== Mitochondrial ribosomal protein L41 (MRPL41) in Sus scrofa ==

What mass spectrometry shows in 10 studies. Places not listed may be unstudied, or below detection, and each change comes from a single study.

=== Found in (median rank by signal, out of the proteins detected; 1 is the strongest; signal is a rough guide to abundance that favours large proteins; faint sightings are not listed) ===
• anterior pituitary cells — rank 1900 of 6400 (1 study)
• heart left ventricle — rank 1400 of 3500 (1 study)
• pancreatic ductal organoids — rank 2500 of 8300 (1 study)
• longissimus dorsi muscle — rank 2100 of 5100 (1 study)
• proximal colon — rank 2100 of 3500 (1 study)
• granulosa cells — rank 2000 of 3100 (1 study)
• cecum — rank 2200 of 3500 (1 study)
• distal colon — rank 2100 of 3200 (1 study)
• liver — rank 3200 of 5600 (1 study)
• pancreas — rank 4000 of 6500 (2 studies, 3900 to 4000)

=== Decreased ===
• 240 days vs 60 days of age [backfat of Ningxiang barrow pigs]: 1.4-fold (n=3)
• 360 days vs 60 days of age [backfat of Ningxiang barrow pigs]: 1.4-fold (n=3)
• 6 months vs 0 months old, large-body Lijiang pigs [longissimus dorsi muscle of large-body Lijiang pigs]: 2.1-fold (n=3)
• 6 months vs 0 months old, small-body Lijiang pigs [longissimus dorsi muscle of small-body Lijiang pigs]: 2.9-fold (n=3)